## Ssu72 (RNA polymerase II subunit A C-terminal domain phosphatase SSU72) in Rattus norvegicus [Q4KLK9]

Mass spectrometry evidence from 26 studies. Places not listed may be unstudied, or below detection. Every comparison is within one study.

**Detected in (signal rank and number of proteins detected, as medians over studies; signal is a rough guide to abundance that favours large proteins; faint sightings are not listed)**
heart primordium | no. 2400 of 7200 (1 study)
PC12 cells | no. 1600 of 2900 (2 studies, 1300 to 1800)
NR8383 cells | no. 2800 of 6000 (1 study)
primitive heart tube | no. 3000 of 7100 (1 study)
cultured neuronal cells | no. 2900 of 6300 (1 study)
cardiomyocytes | no. 2600 of 4700 (2 studies, 1900 to 3300)
kidney tubules | no. 2900 of 5900 (1 study)
oligodendrocyte precursor cells | no. 2300 of 3400 (1 study)
INS-1E cells | no. 3900 of 10000 (1 study)
thymus | no. 2400 of 3800 (1 study)
frontal cortex | no. 3200 of 6700 (1 study)
spermatocytes | no. 2700 of 4300 (1 study)
testis | no. 3200 of 5600 (1 study)
INS-1 cells | no. 3100 of 5000 (1 study)
cortical neurons | no. 3000 of 4700 (1 study)
spinal cord | no. 3600 of 6200 (3 studies, 3200 to 3900)
liver | no. 3400 of 5300 (2 studies, 2300 to 4600)
kidney | no. 4600 of 7600 (2 studies, 3700 to 5400)
neurointermediate lobe of pituitary | no. 4800 of 7800 (1 study)
hippocampus | no. 5300 of 8500 (2 studies)

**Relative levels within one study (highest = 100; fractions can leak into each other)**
fractions of INS-1E cells: membranes 100, whole 76, cytoplasm 65, nucleus 35

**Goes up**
membrane-enriched fraction of rat L6 myoblast cell line differentiated into myotubes; 1 day of differentiation vs undifferentiated myoblasts: 1.5-fold (n=3)
membrane-enriched fraction of rat L6 myoblast cell line differentiated into myotubes; 3 days of differentiation vs undifferentiated myoblasts: 1.7-fold (n=3)
membrane-enriched fraction of rat L6 myoblast cell line differentiated into myotubes; 7-day myotubes vs undifferentiated myoblasts: 1.8-fold (n=3)
rat PC12 cells (total cell lysate); ATG5 knockout vs wild type: 1.6-fold (n=3)

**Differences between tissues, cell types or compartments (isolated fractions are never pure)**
Rattus norvegicus INS-1E cells; nucleus vs total lysate: 2-fold lower (n=3)